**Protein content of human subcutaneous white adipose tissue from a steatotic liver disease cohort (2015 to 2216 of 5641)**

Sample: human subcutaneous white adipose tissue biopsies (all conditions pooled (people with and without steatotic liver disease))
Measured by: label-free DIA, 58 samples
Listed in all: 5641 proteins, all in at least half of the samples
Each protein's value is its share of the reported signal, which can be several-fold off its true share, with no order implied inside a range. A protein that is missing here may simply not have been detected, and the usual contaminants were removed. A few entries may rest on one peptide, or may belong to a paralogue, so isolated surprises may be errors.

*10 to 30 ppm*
ABCF1
ABRAXAS2
ACSL4
ACSS3
ADARB1
AGK
AHCYL2
AHSA1
AIF1L
ALDH5A1
ALPK3
AP3B1
APOC4
APOF
APOO
ARF6
ARFIP1
ARGLU1
ARHGAP17
ATP1A2
BCKDHA
BCLAF1
BLOC1S2
BRK1
BUB3
C11orf96
CDIPT
CHMP1A
CISD2
CLNS1A
COPA
COPG1
COPG2
COPS3
COX7A1
CPN1
CRYL1
CTNNA2
CTNNBIP1
CTSC
CYFIP1
DCTN4
DCTN6
DHRS1
DNAJB2
DPP7
DTD1
EHBP1
EIF2S3
EIF3A
EIF3E
EIF3H
EIF3K
EIF3L
EIF4G3
EIF5B
ELOC
ENOPH1
ERGIC1
EXOC8
FAM114A1
FCGR2C
FCGR3A
FETUB
FXN
FYCO1
GALM
GBP2
GFPT1
GLB1
GLYAT
GMPR2
GPC1
GPD2
GRAMD4
GSDMD
GSTZ1
GUSB
HARS1
HCFC1
HEXA
HGS
HLA-DPB1
IER3IP1
IGFALS
ITGA5
ITGB2
ITGB3
ITGB5
KARS1
KYAT3
L2HGDH
LARP1
LARS1
LBR
LEMD2
LGMN
LMAN1
LOX
LSM6
MAT2B
MCCC1
MCTS1
ME2
ME3
MIA2
MPC1
MPI
MRC2
MYH2
MYH6
NAA50
NAE1
NBR1
NDUFB9
NDUFC2
NECAP2
NIT1
NRP1
NUBPL
NUCB2
PAICS
PAXX
PBDC1
PCNP
PECR
PFKM
PGLYRP2
PGM3
PHYKPL
PIK3C3
PLBD2
PLEK
PLPBP
PLTP
PMM2
PNPLA8
PRR14
PRTN3
PSMB8
PSMD5
PTER
PTPN6
PTPRM
PXDN
RAB9A
RANBP3
RAP2B
RBBP9
RCN3
RELA
REXO2
RNPS1
RO60
RPS15
RRAGC
S100A12
S100P
SAFB
SAMM50
SCAMP4
SDC2
SEC62
SEPTIN8
SERPINB9
SF1
SF3B1
SGCB
SLC16A7
SLC27A3
SLC3A2
SLK
SRPRB
SRSF10
STAB1
STAMBP
STRN
STT3A
TEX2
TIMM50
TJP1
TMCO1
TMEM230
TNRC18
TP53I3
TPPP
TRA2B
TRAP1
TUBA4A
UBAP2L
UBE2H
UFL1
UPF1
VAMP3
VAMP8
VARS1
VASN
VTI1B
WDR77
WFS1
WIPF1
ZNF207